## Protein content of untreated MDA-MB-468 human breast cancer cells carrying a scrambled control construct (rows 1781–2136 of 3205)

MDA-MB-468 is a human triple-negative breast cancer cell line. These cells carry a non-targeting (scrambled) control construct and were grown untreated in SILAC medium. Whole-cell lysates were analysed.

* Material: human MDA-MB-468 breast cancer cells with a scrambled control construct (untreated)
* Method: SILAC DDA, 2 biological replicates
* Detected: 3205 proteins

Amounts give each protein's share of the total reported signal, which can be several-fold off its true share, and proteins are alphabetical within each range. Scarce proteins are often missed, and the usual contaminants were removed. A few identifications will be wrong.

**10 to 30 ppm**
gene	accession	name
AAAS	Q9NRG9	Aladin
AACS	Q86V21	Acetoacetyl-CoA synthetase
ABHD14B	Q96IU4	Putative protein-lysine deacylase ABHD14B
ACP2	P11117	Lysosomal acid phosphatase
ACSL4	O60488	Long-chain-fatty-acid--CoA ligase 4
ACYP1	P07311	Acylphosphatase-1
ADD1	P35611	Alpha-adducin
AGFG1	P52594	Arf-GAP domain and FG repeat-containing protein 1
AGPS	O00116	Alkyldihydroxyacetonephosphate synthase, peroxisomal
AIF1L	Q9BQI0	Allograft inflammatory factor 1-like
AKR7A2	O43488	Aflatoxin B1 aldehyde reductase member 2
ALDH3A2	P51648	Aldehyde dehydrogenase family 3 member A2
ALDH4A1	P30038	Delta-1-pyrroline-5-carboxylate dehydrogenase, mitochondrial
ANK3	Q12955	Ankyrin-3
AP1S1	P61966	AP-1 complex subunit sigma-1A
AP2S1	P53680	AP-2 complex subunit sigma
ARFGAP2	Q8N6H7	ADP-ribosylation factor GTPase-activating protein 2
ARFIP1	P53367	Arfaptin-1
ARHGEF1	Q92888	Rho guanine nucleotide exchange factor 1
ARL8B	Q9NVJ2	ADP-ribosylation factor-like protein 8B
ARMC1	Q9NVT9	Armadillo repeat-containing protein 1
ARRB1	P49407	Beta-arrestin-1
ATG3	Q9NT62	Ubiquitin-like-conjugating enzyme ATG3
ATP5F1E/ATP5F1EP2	P56381	ATP synthase F(1) complex subunit epsilon, mitochondrial
ATP5MK	Q96IX5	ATP synthase F(0) complex subunit k, mitochondrial
ATPAF1	Q5TC12	ATP synthase mitochondrial F1 complex assembly factor 1
BAX	Q07812	Apoptosis regulator BAX
BCKDHB	P21953	2-oxoisovalerate dehydrogenase subunit beta, mitochondrial
BUD31	P41223	Protein BUD31 homolog
CAMK2D	Q13557	Calcium/calmodulin-dependent protein kinase type II subunit delta
CASP3	P42574	Caspase-3
CCDC86	Q9H6F5	Coiled-coil domain-containing protein 86
CCNB1	P14635	G2/mitotic-specific cyclin-B1
CD14	P08571	Monocyte differentiation antigen CD14
CD2AP	Q9Y5K6	CD2-associated protein
CD47	Q08722	Leukocyte surface antigen CD47
CDC73	Q6P1J9	Parafibromin
CDK2	P24941	Cyclin-dependent kinase 2
CDK5	Q00535	Cyclin-dependent kinase 5
CDK5RAP3	Q96JB5	CDK5 regulatory subunit-associated protein 3
CEBPB	P17676	CCAAT/enhancer-binding protein beta
CEBPZ	Q03701	CCAAT/enhancer-binding protein zeta
CEP290	O15078	Centrosomal protein of 290 kDa
CHMP1B	Q7LBR1	Charged multivesicular body protein 1b
CHTOP	Q9Y3Y2	Chromatin target of PRMT1 protein
CIAO1	O76071	Probable cytosolic iron-sulfur protein assembly protein CIAO1
CIP2A	Q8TCG1	Protein CIP2A
CLPP	Q16740	ATP-dependent Clp protease proteolytic subunit, mitochondrial
CLPTM1	O96005	Putative lipid scramblase CLPTM1
CLPX	O76031	ATP-dependent clpX-like chaperone, mitochondrial
CMAS	Q8NFW8	N-acylneuraminate cytidylyltransferase
CNOT1	A5YKK6	CCR4-NOT transcription complex subunit 1
COA6	Q5JTJ3	Cytochrome c oxidase assembly factor 6 homolog
COA7	Q96BR5	Cytochrome c oxidase assembly factor 7
COG1	Q8WTW3	Conserved oligomeric Golgi complex subunit 1
COG2	Q14746	Conserved oligomeric Golgi complex subunit 2
COG3	Q96JB2	Conserved oligomeric Golgi complex subunit 3
COPS7A	Q9UBW8	COP9 signalosome complex subunit 7a
CORO1A	P31146	Coronin-1A
CPSF3	Q9UKF6	Cleavage and polyadenylation specificity factor subunit 3
CSK	P41240	Tyrosine-protein kinase CSK
CSNK1A1	P48729	Casein kinase I isoform alpha
CSTF1	Q05048	Cleavage stimulation factor subunit 1
CTNNBL1	Q8WYA6	Beta-catenin-like protein 1
CUL2	Q13617	Cullin-2
CYB5R1	Q9UHQ9	NADH-cytochrome b5 reductase 1
DBR1	Q9UK59	Lariat debranching enzyme
DDX41	Q9UJV9	Probable ATP-dependent RNA helicase DDX41
DDX42	Q86XP3	ATP-dependent RNA helicase DDX42
DDX56	Q9NY93	Probable ATP-dependent RNA helicase DDX56
DERL1	Q9BUN8	Derlin-1
DHX16	O60231	Pre-mRNA-splicing factor ATP-dependent RNA helicase DHX16
DIABLO	Q9NR28	Diablo IAP-binding mitochondrial protein
DKC1	O60832	H/ACA ribonucleoprotein complex subunit DKC1
DNAJA3	Q96EY1	DnaJ homolog subfamily A member 3, mitochondrial
DNAJC11	Q9NVH1	DnaJ homolog subfamily C member 11
DNAJC13	O75165	DnaJ homolog subfamily C member 13
DNAJC8	O75937	DnaJ homolog subfamily C member 8
DPM1	O60762	Dolichol-phosphate mannosyltransferase subunit 1
DR1	Q01658	Protein Dr1
DRG1	Q9Y295	Developmentally-regulated GTP-binding protein 1
DTYMK	P23919	Thymidylate kinase
EIF2B2	P49770	Translation initiation factor eIF2B subunit beta
EIF2B4	Q9UI10	Translation initiation factor eIF2B subunit delta
ELOVL1	Q9BW60	Very long chain fatty acid elongase 1
EMC7	Q9NPA0	Endoplasmic reticulum membrane protein complex subunit 7
ENOSF1	Q7L5Y1	Mitochondrial enolase superfamily member 1
EPS8L1	Q8TE68	Epidermal growth factor receptor kinase substrate 8-like protein 1
EXOSC3	Q9NQT5	Exosome complex component RRP40
EXOSC4	Q9NPD3	Exosome complex component RRP41
EXOSC6	Q5RKV6	Exosome complex component MTR3
EXOSC9	Q06265	Exosome complex component RRP45
FADD	Q13158	FAS-associated death domain protein
FAM120A	Q9NZB2	Constitutive coactivator of PPAR-gamma-like protein 1
FAM3C	Q92520	Protein FAM3C
FERMT2	Q96AC1	Fermitin family homolog 2
FKBP8	Q14318	Peptidyl-prolyl cis-trans isomerase FKBP8
FLII	Q13045	Protein flightless-1 homolog
FMR1	Q06787	Fragile X messenger ribonucleoprotein 1
FOLR1	P15328	Folate receptor alpha
GALNT7	Q86SF2	N-acetylgalactosaminyltransferase 7
GAR1	Q9NY12	H/ACA ribonucleoprotein complex subunit 1
GBA1	P04062	Lysosomal acid glucosylceramidase
GCA	P28676	Grancalcin
GCSH	P23434	Glycine cleavage system H protein, mitochondrial
GGA2	Q9UJY4	ADP-ribosylation factor-binding protein GGA2
GIGYF2	Q6Y7W6	GRB10-interacting GYF protein 2
GLA	P06280	Alpha-galactosidase A
GLRX	P35754	Glutaredoxin-1
GLTP	Q9NZD2	Glycolipid transfer protein
GOPC	Q9HD26	Golgi-associated PDZ and coiled-coil motif-containing protein
GYS1	P13807	Glycogen [starch] synthase, muscle
H1-3	P16402	Histone H1.3
H3BN98	H3BN98	40S ribosomal protein S15a
HACD2	Q6Y1H2	Very-long-chain (3R)-3-hydroxyacyl-CoA dehydratase 2
HBS1L	Q9Y450	HBS1-like protein
HCCS	P53701	Holocytochrome c-type synthase
HDAC6	Q9UBN7	Protein deacetylase HDAC6
HEATR3	Q7Z4Q2	HEAT repeat-containing protein 3
HEXIM1	O94992	Protein HEXIM1
HGS	O14964	Hepatocyte growth factor-regulated tyrosine kinase substrate
HIGD1A	Q9Y241	HIG1 domain family member 1A, mitochondrial
HLA-A	P04439	HLA class I histocompatibility antigen, A alpha chain
HMCES	Q96FZ2	Abasic site processing protein HMCES
HP1BP3	Q5SSJ5	Heterochromatin protein 1-binding protein 3
HTRA2	O43464	Serine protease HTRA2, mitochondrial
HYPK	Q9NX55	Huntingtin-interacting protein K
IDH3G	P51553	Isocitrate dehydrogenase [NAD] subunit gamma, mitochondrial
IFI35	P80217	Interferon-induced 35 kDa protein
IGBP1	P78318	Immunoglobulin-binding protein 1
ILKAP	Q9H0C8	Integrin-linked kinase-associated serine/threonine phosphatase 2C
INCENP	Q9NQS7	Inner centromere protein
INTS3	Q68E01	Integrator complex subunit 3
IQGAP3	Q86VI3	Ras GTPase-activating-like protein IQGAP3
IRF2BP2	Q7Z5L9	Interferon regulatory factor 2-binding protein 2
ISOC1	Q96CN7	Isochorismatase domain-containing protein 1
ITGA2	E7ESP4	Integrin alpha-2
ITGB6	P18564	Integrin beta-6
IVD	P26440	Isovaleryl-CoA dehydrogenase, mitochondrial
KIF2C	Q99661	Kinesin-like protein KIF2C
KLC2	Q9H0B6	Kinesin light chain 2
LACTB2	Q53H82	Endoribonuclease LACTB2
LAD1	O00515	Ladinin-1
LARP4	Q71RC2	La-related protein 4
LHPP	Q9H008	Phospholysine phosphohistidine inorganic pyrophosphate phosphatase
LPGAT1	Q92604	Acyl-CoA:lysophosphatidylglycerol acyltransferase 1
LRBA	P50851	Lipopolysaccharide-responsive and beige-like anchor protein
LRRC40	Q9H9A6	Leucine-rich repeat-containing protein 40
MB	P02144	Myoglobin
METAP2	P50579	Methionine aminopeptidase 2
MICOS10	Q5TGZ0	MICOS complex subunit MIC10
MICOS13	Q5XKP0	MICOS complex subunit MIC13
MKI67	P46013	Proliferation marker protein Ki-67
MLEC	Q14165	Malectin
MMS19	Q96T76	MMS19 nucleotide excision repair protein homolog
MOB1A/MOB1B	Q9H8S9	MOB kinase activator 1A
MPHOSPH10	O00566	U3 small nucleolar ribonucleoprotein protein MPP10
MRPL10	Q7Z7H8	Large ribosomal subunit protein uL10m
MRPL13	Q9BYD1	Large ribosomal subunit protein uL13m
MRPL14	Q6P1L8	Large ribosomal subunit protein uL14m
MRPL16	Q9NX20	Large ribosomal subunit protein uL16m
MRPL17	Q9NRX2	Large ribosomal subunit protein bL17m
MRPL19	P49406	Large ribosomal subunit protein bL19m
MRPL2	Q5T653	Large ribosomal subunit protein uL2m
MRPL21	Q7Z2W9	Large ribosomal subunit protein bL21m
MRPL23	Q16540	Large ribosomal subunit protein uL23m
MRPL28	Q13084	Large ribosomal subunit protein bL28m
MRPL38	Q96DV4	Large ribosomal subunit protein mL38
MRPL45	Q9BRJ2	Large ribosomal subunit protein mL45
MRPL50	Q8N5N7	Large ribosomal subunit protein mL50
MRPL53	Q96EL3	Large ribosomal subunit protein mL53
MRPL57	Q9BQC6	Large ribosomal subunit protein mL63
MRPS11	P82912	Small ribosomal subunit protein uS11m
MRPS17	Q9Y2R5	Small ribosomal subunit protein uS17m
MRPS2	Q9Y399	Small ribosomal subunit protein uS2m
MRPS28	Q9Y2Q9	Small ribosomal subunit protein bS1m
MRPS30	Q9NP92	Large ribosomal subunit protein mL65
MT-ATP8	P03928	ATP synthase F(0) complex subunit 8
MYCBP	Q99417	c-Myc-binding protein
NAPG	Q99747	Gamma-soluble NSF attachment protein
NCEH1	Q6PIU2	Neutral cholesterol ester hydrolase 1
NCLN	Q969V3	BOS complex subunit NCLN
NDUFA12	Q9UI09	NADH dehydrogenase [ubiquinone] 1 alpha subcomplex subunit 12
NDUFA2	O43678	NADH dehydrogenase [ubiquinone] 1 alpha subcomplex subunit 2
NDUFA3	O95167	NADH dehydrogenase [ubiquinone] 1 alpha subcomplex subunit 3
NDUFAF3	Q9BU61	NADH dehydrogenase [ubiquinone] 1 alpha subcomplex assembly factor 3
NDUFAF4	Q9P032	NADH dehydrogenase [ubiquinone] 1 alpha subcomplex assembly factor 4
NDUFV2	P19404	NADH dehydrogenase [ubiquinone] flavoprotein 2, mitochondrial
NFYC	Q13952	Nuclear transcription factor Y subunit gamma
NHLRC2	Q8NBF2	NHL repeat-containing protein 2
NIF3L1	Q9GZT8	NIF3-like protein 1
NKRF	O15226	NF-kappa-B-repressing factor
NMD3	Q96D46	60S ribosomal export protein NMD3
NOL10	Q9BSC4	Nucleolar protein 10
NOL6	Q9H6R4	Nucleolar protein 6
NOL9	Q5SY16	Polynucleotide 5'-hydroxyl-kinase NOL9
NOP16	Q9Y3C1	Nucleolar protein 16
NOP2	P46087	28S rRNA (cytosine(4447)-C(5))-methyltransferase
NOSIP	Q9Y314	Nitric oxide synthase-interacting protein
NPTN	Q9Y639	Neuroplastin
NRAS	P01111	GTPase NRas
NRBP1	Q9UHY1	Nuclear receptor-binding protein
NTPCR	Q9BSD7	Cancer-related nucleoside-triphosphatase
NUCB1	Q02818	Nucleobindin-1
NUCB2	P80303	Nucleobindin-2
NUDCD2	Q8WVJ2	NudC domain-containing protein 2
NUP153	P49790	Nuclear pore complex protein Nup153
NUP160	Q12769	Nuclear pore complex protein Nup160
NUP188	Q5SRE5	Nucleoporin NUP188
NUP214	P35658	Nuclear pore complex protein Nup214
NUP37	Q8NFH4	Nucleoporin Nup37
NUP85	Q9BW27	Nuclear pore complex protein Nup85
OGFR	Q9NZT2	Opioid growth factor receptor
OSGEP	Q9NPF4	tRNA N6-adenosine threonylcarbamoyltransferase
OSTF1	Q92882	Osteoclast-stimulating factor 1
P4HA2	O15460	Prolyl 4-hydroxylase subunit alpha-2
PALLD	Q8WX93	Palladin
PCID2	Q5JVF3	PCI domain-containing protein 2
PDIA5	Q14554	Protein disulfide-isomerase A5
PDLIM5	Q96HC4	PDZ and LIM domain protein 5
PDS5A	Q29RF7	Sister chromatid cohesion protein PDS5 homolog A
PEA15	Q15121	Astrocytic phosphoprotein PEA-15
PFAS	O15067	Phosphoribosylformylglycinamidine synthase
PFKM	P08237	ATP-dependent 6-phosphofructokinase, muscle type
PHF5A	Q7RTV0	PHD finger-like domain-containing protein 5A
PIGS	Q96S52	GPI-anchor transamidase component PIGS
PIP4K2C	Q8TBX8	Phosphatidylinositol 5-phosphate 4-kinase type-2 gamma
PKN1	Q16512	Serine/threonine-protein kinase N1
PLEKHF1	Q96S99	Pleckstrin homology domain-containing family F member 1
PLP2	Q04941	Proteolipid protein 2
PLPBP	O94903	Pyridoxal phosphate homeostasis protein
PLRG1	O43660	Pleiotropic regulator 1
PLXNB2	O15031	Plexin-B2
PNKP	Q96T60	Bifunctional polynucleotide phosphatase/kinase
PNPO	Q9NVS9	Pyridoxine-5'-phosphate oxidase
PNPT1	Q8TCS8	Polyribonucleotide nucleotidyltransferase 1, mitochondrial
POLD2	P49005	DNA polymerase delta subunit 2
POLR1A	O95602	DNA-directed RNA polymerase I subunit RPA1
POLR1C	O15160	DNA-directed RNA polymerases I and III subunit RPAC1
POLR2A	P24928	DNA-directed RNA polymerase II subunit RPB1
POLR2C	P19387	DNA-directed RNA polymerase II subunit RPB3
POLR2E	P19388	DNA-directed RNA polymerases I, II, and III subunit RPABC1
POLR2L	P62875	DNA-directed RNA polymerases I, II, and III subunit RPABC5
PPP1R12A	O14974	Protein phosphatase 1 regulatory subunit 12A
PPP1R14B	Q96C90	Protein phosphatase 1 regulatory subunit 14B
PPP1R2/PPP1R2B	P41236	Protein phosphatase inhibitor 2
PPP1R8	Q12972	Nuclear inhibitor of protein phosphatase 1
PPP2R2A	P63151	Serine/threonine-protein phosphatase 2A 55 kDa regulatory subunit B alpha isoform
PRCP	P42785	Lysosomal Pro-X carboxypeptidase
PRKRA	O75569	Interferon-inducible double-stranded RNA-dependent protein kinase activator A
PRPF3	O43395	U4/U6 small nuclear ribonucleoprotein Prp3
PRPF31	Q8WWY3	U4/U6 small nuclear ribonucleoprotein Prp31
PRPF38B	Q5VTL8	Pre-mRNA-splicing factor 38B
PRPSAP2	O60256	Phosphoribosyl pyrophosphate synthase-associated protein 2
PRRC2A	P48634	Protein PRRC2A
PRXL2A	Q9BRX8	Peroxiredoxin-like 2A
PTRH2	Q9Y3E5	Peptidyl-tRNA hydrolase 2, mitochondrial
PUM3	Q15397	Pumilio homolog 3
PXN	P49023	Paxillin
RAB25	P57735	Ras-related protein Rab-25
RAB3D	O95716	Ras-related protein Rab-3D
RABGAP1	Q9Y3P9	Rab GTPase-activating protein 1
RANBP3	Q9H6Z4	Ran-binding protein 3
RAP1GDS1	P52306	Rap1 GTPase-GDP dissociation stimulator 1
RBM10	P98175	RNA-binding protein 10
RBM15	Q96T37	RNA-binding protein 15
RBPMS	Q93062	RNA-binding protein with multiple splicing
RBX1	P62877	E3 ubiquitin-protein ligase RBX1
RCN2	Q14257	Reticulocalbin-2
RECQL	P46063	ATP-dependent DNA helicase Q1
RELA	Q04206	Transcription factor p65
RFC5	P40937	Replication factor C subunit 5
RHOG	P84095	Rho-related GTP-binding protein RhoG
RIC8A	Q9NPQ8	Chaperone Ric-8A
RRP12	Q5JTH9	RRP12-like protein
SAR1B	Q9Y6B6	Small COPII coat GTPase SAR1B
SCAMP1	O15126	Secretory carrier-associated membrane protein 1
SCCPDH	Q8NBX0	Saccharopine dehydrogenase-like oxidoreductase
SCYL1	Q96KG9	N-terminal kinase-like protein
SDHAF2	Q9NX18	Succinate dehydrogenase assembly factor 2, mitochondrial
SDHD	O14521	Succinate dehydrogenase [ubiquinone] cytochrome b small subunit, mitochondrial
SEC11A	P67812	Signal peptidase complex catalytic subunit SEC11A
SEC16A	O15027	Protein transport protein Sec16A
SEH1L	Q96EE3	Nucleoporin SEH1
SELENOH	Q8IZQ5	Selenoprotein H
SELENOI	Q9C0D9	Ethanolaminephosphotransferase 1
SERPINB5	P36952	Serpin B5
SH3BP1/BARGIN	Q9Y3L3	SH3 domain-binding protein 1
SH3PXD2B	A1X283	SH3 and PX domain-containing protein 2B
SLC12A2	P55011	Solute carrier family 12 member 2
SLC25A22	Q9H936	Mitochondrial glutamate carrier 1
SLC25A4	P12235	ADP/ATP translocase 1
SLC7A1	P30825	High affinity cationic amino acid transporter 1
SMAP1	Q8IYB5	Stromal membrane-associated protein 1
SMARCC2	Q8TAQ2	SWI/SNF complex subunit SMARCC2
SMARCE1	Q969G3	SWI/SNF-related matrix-associated actin-dependent regulator of chromatin subfamily E member 1
SMNDC1	O75940	Survival of motor neuron-related-splicing factor 30
SMPDL3B	Q92485	Acid sphingomyelinase-like phosphodiesterase 3b
SNW1	Q13573	SNW domain-containing protein 1
SNX1	Q13596	Sorting nexin-1
SNX2	O60749	Sorting nexin-2
SNX5	Q9Y5X3	Sorting nexin-5
SPART	Q8N0X7	Spartin
SPCS2	Q15005	Signal peptidase complex subunit 2
SPCS3	P61009	Signal peptidase complex subunit 3
SPTBN2	O15020	Spectrin beta chain, non-erythrocytic 2
STRN	O43815	Striatin
STXBP3	O00186	Syntaxin-binding protein 3
SULT1A3/SULT1A4	P0DMM9	Sulfotransferase 1A3
SUN1	O94901	SUN domain-containing protein 1
SUPT5H	O00267	Transcription elongation factor SPT5
SYNE1	Q8NF91	Nesprin-1
SYNGR2	O43760	Synaptogyrin-2
TAF6	P49848	Transcription initiation factor TFIID subunit 6
TAX1BP3	O14907	Tax1-binding protein 3
TBCE	Q15813	Tubulin-specific chaperone E
TGM2	P21980	Protein-glutamine gamma-glutamyltransferase 2
THOC2	Q8NI27	THO complex subunit 2
THOC6	Q86W42	THO complex subunit 6
THYN1	Q9P016	Thymocyte nuclear protein 1
TIMM23/TIMM23B	O14925	Mitochondrial import inner membrane translocase subunit Tim23
TKFC	Q3LXA3	Triokinase/FMN cyclase
TMED4	Q7Z7H5	Transmembrane emp24 domain-containing protein 4
TMEM214	Q6NUQ4	Transmembrane protein 214
TMX2	Q9Y320	Thioredoxin-related transmembrane protein 2
TOE1	Q96GM8	Target of EGR1 protein 1
TOMM34	Q15785	Mitochondrial import receptor subunit TOM34
TOMM5	Q8N4H5	Mitochondrial import receptor subunit TOM5 homolog
TPBG	Q13641	Trophoblast glycoprotein
TPD52L1	Q16890	Tumor protein D53
TRA2A	Q13595	Transformer-2 protein homolog alpha
TRIR	Q9BQ61	Telomerase RNA component interacting RNase
TRMT112	Q9UI30	Multifunctional methyltransferase subunit TRM112-like protein
TSG101	Q99816	Tumor susceptibility gene 101 protein
TSR1	Q2NL82	Pre-rRNA-processing protein TSR1 homolog
TSR2	Q969E8	Pre-rRNA-processing protein TSR2 homolog
TSTD1	Q8NFU3	Thiosulfate:glutathione sulfurtransferase
TXN2	Q99757	Thioredoxin, mitochondrial
UBE2H	P62256	Ubiquitin-conjugating enzyme E2 H
UBE2Z	Q9H832	Ubiquitin-conjugating enzyme E2 Z
UBLCP1	Q8WVY7	Ubiquitin-like domain-containing CTD phosphatase 1
UBQLN2	Q9UHD9	Ubiquilin-2
UBQLN4	Q9NRR5	Ubiquilin-4
UFL1	O94874	E3 UFM1-protein ligase 1
UNC13D	Q70J99	Protein unc-13 homolog D
USP39	Q53GS9	Ubiquitin carboxyl-terminal hydrolase 39
VPS28	Q9UK41	Vacuolar protein sorting-associated protein 28 homolog
WDR12	Q9GZL7	Ribosome biogenesis protein WDR12
WDR36	Q8NI36	WD repeat-containing protein 36
WDR75	Q8IWA0	WD repeat-containing protein 75
WDR82	Q6UXN9	WD repeat-containing protein 82
WIPI2	Q9Y4P8	WD repeat domain phosphoinositide-interacting protein 2
YARS2	Q9Y2Z4	Tyrosine--tRNA ligase, mitochondrial
ZC3H14	Q6PJT7	Zinc finger CCCH domain-containing protein 14
ZC3H15	Q8WU90	Zinc finger CCCH domain-containing protein 15
ZC3HAV1	Q7Z2W4	Zinc finger CCCH-type antiviral protein 1